== Effect of a bispecific anti-sclerostin/DKK1 antibody on tibial bone marrow in mice with chronic kidney disease ==

Mice with chronic kidney disease induced by an adenine diet received weekly injections of vehicle or a rodent bispecific antibody. The antibody neutralises sclerostin and DKK1, Wnt inhibitors that suppress bone formation and favour fat-cell formation in marrow. Tibial marrow was collected by centrifugation.

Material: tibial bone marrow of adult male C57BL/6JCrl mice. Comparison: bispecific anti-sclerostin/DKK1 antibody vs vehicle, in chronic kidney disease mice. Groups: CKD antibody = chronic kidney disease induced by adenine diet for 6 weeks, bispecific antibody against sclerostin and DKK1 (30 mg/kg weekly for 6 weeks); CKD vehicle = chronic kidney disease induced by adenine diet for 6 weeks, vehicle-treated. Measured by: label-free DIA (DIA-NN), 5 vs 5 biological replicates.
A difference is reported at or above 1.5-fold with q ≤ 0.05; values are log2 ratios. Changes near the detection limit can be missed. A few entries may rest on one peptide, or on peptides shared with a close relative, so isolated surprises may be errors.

Of 8872 proteins tested, none was higher and 24 lower in “CKD antibody” than in “CKD vehicle”.

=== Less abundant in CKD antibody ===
gene name,accession,protein,log2 fold change
Plin1,Q8CGN5,Perilipin-1,-1.7
Cyp2f2,P33267,Cytochrome P450 2F2,-1.3
Aoc3,O70423,Amine oxidase [copper-containing] 3,-1.2
Ighd,A0A0A6YXD7,Immunoglobulin heavy constant delta,-1.1
Slc5a3,Q9JKZ2,Sodium/myo-inositol cotransporter,-1.0
Cd79a,P11911,B-cell antigen receptor complex-associated protein alpha chain,-0.9
Blk,P16277,Tyrosine-protein kinase Blk,-0.9
Slc27a1,Q60714,Long-chain fatty acid transport protein 1,-0.9
Adh1,P00329,Alcohol dehydrogenase 1,-0.8
Kynu,Q9CXF0,Kynureninase,-0.8
Gpt,Q8QZR5,Alanine aminotransferase 1,-0.8
Cd74,P04441,H-2 class II histocompatibility antigen gamma chain,-0.8
Clec10a,P49300,C-type lectin domain family 10 member A,-0.8
Bank1,Q80VH0,B-cell scaffold protein with ankyrin repeats,-0.8
Fabp4,P04117,"Fatty acid-binding protein, adipocyte",-0.7
Fah,P35505,Fumarylacetoacetase,-0.7
H2-Eb1,O78196,"Histocompatibility 2, class II antigen E beta",-0.7
Fmo1,P50285,Flavin-containing monooxygenase 1,-0.7
Hmox1,P14901,Heme oxygenase 1,-0.7
Susd2,Q9DBX3,Sushi domain-containing protein 2,-0.7
Siglec10,Q80ZE3,Sialic acid-binding Ig-like lectin 10,-0.7
Lipe,P54310,Hormone-sensitive lipase,-0.7
Ikzf3,O08900,Zinc finger protein Aiolos,-0.6
Cyp4b1,Q64462,Cytochrome P450 4B1,-0.6

All the significant changes were decreases. Adipocyte proteins fell, including perilipin-1, FABP4, hormone-sensitive lipase, the fatty acid transporter FATP1 and amine oxidase AOC3, in line with less marrow fat. B-cell proteins such as IgD, CD79a, BLK, BANK1 and Aiolos were also lower, pointing to fewer B-lineage cells in treated marrow.